== Tumor lipids in A375 human melanoma xenografts in mice fed an MCT-supplemented ketogenic diet versus a control diet ==

Mice carrying A375 human melanoma xenografts (BRAF mutant) were fed either a control diet or a long-chain triglyceride ketogenic diet supplemented with C8 and C10 medium-chain triglycerides. Medium-chain triglycerides are absorbed directly into the portal blood and readily oxidized to ketone bodies in the liver. Tumor lipids were measured with a targeted flow-injection MS/MS panel.

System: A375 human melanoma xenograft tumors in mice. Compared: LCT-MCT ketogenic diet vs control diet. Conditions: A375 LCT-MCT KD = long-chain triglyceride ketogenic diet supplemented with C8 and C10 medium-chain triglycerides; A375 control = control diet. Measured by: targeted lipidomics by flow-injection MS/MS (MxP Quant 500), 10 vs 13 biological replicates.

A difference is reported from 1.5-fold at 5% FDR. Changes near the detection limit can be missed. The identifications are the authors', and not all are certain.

Of 181 compounds tested, 6 were higher and 1 lower in “A375 LCT-MCT KD” than in “A375 control”.

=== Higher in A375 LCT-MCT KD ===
name,factor
SM 18:1;O2/14:1;O,1.8x
HexCer 18:2;O2/20:0,1.6x
LPC 18:2,1.6x
TG 18:1_30:1,1.6x
TG 18:1_36:3,1.5x
TG 16:0_28:1,1.5x

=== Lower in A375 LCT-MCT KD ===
molecule,factor
Cer 18:1;O2/24:0,1.5x

The hydroxylated sphingomyelin SM 18:1;O2/14:1;O shows the largest rise. TG 18:1_30:1 and TG 16:0_28:1 also increase; their remaining acyl chains could include a medium-chain fatty acid, consistent with the C8/C10 supplement, but the assay does not resolve individual chains. Cer 18:1;O2/24:0 falls.